# Sus scrofa GNAS (Guanine nucleotide-binding protein G(s) subunit alpha) [P29797]

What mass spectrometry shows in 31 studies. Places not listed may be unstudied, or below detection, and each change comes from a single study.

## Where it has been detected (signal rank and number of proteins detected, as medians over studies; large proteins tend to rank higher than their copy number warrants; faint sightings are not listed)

• pituitary gland	#38 of 6400 (1 study)
• anterior pituitary cells	#500 of 6400 (1 study)
• lung	#510 of 4600 (1 study)
• caudate nucleus	#600 of 5100 (1 study)
• endometrium	#630 of 5100 (1 study)
• cerebral cortex	#670 of 4600 (1 study)
• lung	#710 of 4200 (2 studies, 550 to 870)
• kidney	#640 of 3300 (1 study)
• right ventricle	#940 of 5000 (1 study)
• pancreatic ductal organoids	#1200 of 8300 (1 study)
• lung lower lobe	#760 of 3200 (1 study)
• left atrium	#980 of 5200 (1 study)
• left ventricle	#980 of 5000 (1 study)
• artery	#650 of 2100 (1 study)
• pancreas	#1200 of 6500 (2 studies, 900 to 1400)
• glomerulus	#540 of 1400 (1 study)
• lung upper lobe	#790 of 2900 (1 study)
• bladder urothelium	#340 of 490 (1 study)
• right atrium	#1100 of 5200 (1 study)
• breast	#720 of 2200 (1 study)
• airway leukocytes	#880 of 2400 (1 study)
• peripheral blood mononuclear cells	#1000 of 2800 (1 study)
• heart	#940 of 2400 (1 study)
• heart left ventricle	#1100 of 2400 (2 studies, 880 to 1300)
• distal colon	#1300 of 3200 (1 study)
• jejunum	#1500 of 3500 (1 study)
• liver	#1900 of 5600 (1 study)
• granulosa cells	#1500 of 3700 (2 studies, 1400 to 1700)
• skeletal muscle	#1600 of 3000 (1 study)
• duodenum	#1800 of 3500 (1 study)
• cecum	#1800 of 3500 (1 study)
• stomach pylorus	#1700 of 3000 (1 study)
• ileum	#2200 of 3300 (1 study)

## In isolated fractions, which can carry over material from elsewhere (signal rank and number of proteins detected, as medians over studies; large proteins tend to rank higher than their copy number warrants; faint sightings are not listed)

• gastric parietal cells, tubulovesicles	#65 of 2400 (1 study)
• gastric parietal cells, stimulation-associated vesicles	#85 of 2400 (1 study)
• seminal plasma, extracellular vesicles	#110 of 1500 (4 studies, 83 to 170)

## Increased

• 240 days vs 60 days of age — backfat of Ningxiang barrow pigs — 1.3x (n=3)